**TRA2B (Transformer 2 beta homolog) in Equus caballus**

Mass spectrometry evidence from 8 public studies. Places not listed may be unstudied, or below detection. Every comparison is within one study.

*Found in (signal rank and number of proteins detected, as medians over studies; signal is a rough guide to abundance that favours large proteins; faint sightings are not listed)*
  endometrium — #710 of 2000 (1 study)
  superficial digital flexor tendon — #1300 of 4600 (1 study)
  dental pulp — #610 of 880 (1 study)
  common digital extensor tendon — #1400 of 3800 (1 study)
  myofibroblasts — #1300 of 3200 (1 study)
  articular cartilage — #1300 of 3000 (1 study)
  deep digital flexor tendon — #1700 of 3900 (1 study)
  left atrium — #1700 of 3100 (3 studies, 1400 to 2600)
  right atrium — #2100 of 3900 (2 studies, 1700 to 2500)
  right ventricle — #2500 of 4600 (1 study)
  left ventricle — #2600 of 4500 (1 study)